**DOCK5, Dedicator of cytokinesis 5, Sus scrofa**

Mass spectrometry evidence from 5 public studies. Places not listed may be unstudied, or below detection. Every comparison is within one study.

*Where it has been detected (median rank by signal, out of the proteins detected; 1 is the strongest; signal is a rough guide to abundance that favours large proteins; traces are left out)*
  granulosa cells; #1400 of 4300 (1 study)
  stomach fundus; #1200 of 2400 (1 study)
  peripheral blood mononuclear cells; #1700 of 2800 (1 study)
  pancreatic ductal organoids; #2900 of 8300 (1 study)
  duodenum; #2100 of 3500 (1 study)
  jejunum; #2300 of 3500 (1 study)
  caudate nucleus; #3500 of 5100 (1 study)